Mapk14 – Mitogen-activated protein kinase in Cricetulus griseus

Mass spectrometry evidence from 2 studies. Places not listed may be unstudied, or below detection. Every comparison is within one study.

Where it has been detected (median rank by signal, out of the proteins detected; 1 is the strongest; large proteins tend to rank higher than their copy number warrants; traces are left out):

CHO cells	#780 of 1200 (1 study)
CHO-K1 cells	#2500 of 4400 (1 study)

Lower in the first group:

concentrated feed (hyperosmolality) vs control medium addition, day 8 [CHO DP-12 cells in fed-batch suspension culture, day 8]: 1.9× (n=4)